Title: Rattus norvegicus Transmembrane protein 14C (Tmem14c)

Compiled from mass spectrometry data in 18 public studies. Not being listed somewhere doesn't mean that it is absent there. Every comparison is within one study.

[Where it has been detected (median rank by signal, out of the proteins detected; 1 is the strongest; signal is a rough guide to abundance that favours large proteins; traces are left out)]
  cerebral cortex; rank 760 of 3900 (1 study)
  ovary; rank 660 of 2400 (1 study)
  Sertoli cells; rank 1100 of 4400 (1 study)
  cultured neuronal cells; rank 1700 of 6300 (1 study)
  heart; rank 1200 of 3100 (2 studies, 720 to 1700)
  submandibular gland; rank 1600 of 4700 (1 study)
  bone marrow mesenchymal stromal cells; rank 2400 of 7300 (1 study)
  spermatids; rank 1900 of 4200 (1 study)
  spermatocytes; rank 2000 of 4300 (1 study)
  thymus; rank 1900 of 3800 (1 study)
  primary hepatocytes; rank 1500 of 2200 (1 study)
  left ventricle; rank 3000 of 5400 (1 study)
  cerebellum molecular layer; rank 3300 of 5100 (1 study)
  cerebellar white matter; rank 3300 of 4900 (1 study)
  hippocampus; rank 4400 of 8500 (2 studies, 3200 to 5500)
  right atrium; rank 3700 of 5700 (1 study)
  lung; rank 3500 of 5100 (1 study)
  left atrium; rank 3700 of 5600 (1 study)
  INS-1E cells; rank 5600 of 10000 (1 study)

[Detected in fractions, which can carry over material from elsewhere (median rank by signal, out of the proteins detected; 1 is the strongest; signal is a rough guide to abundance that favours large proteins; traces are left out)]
  liver, microsomes; rank 1000 of 5400 (1 study)

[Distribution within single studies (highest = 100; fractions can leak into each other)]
  fractions of INS-1E cells: membranes 100, nucleus 52, whole 27, cytoplasm 13

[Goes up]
  cryoapplication spinal cord injury site vs intact (15 h) [spinal cord of adult Sprague-Dawley rats]: 2× (n=2)

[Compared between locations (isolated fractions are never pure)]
  cytoplasm vs total lysate [Rattus norvegicus INS-1E cells]: 2.8× lower (n=3)
  membrane fraction vs total lysate [Rattus norvegicus INS-1E cells]: 2.8× higher (n=3)
  nucleus vs total lysate [Rattus norvegicus INS-1E cells]: 1.8× higher (n=3)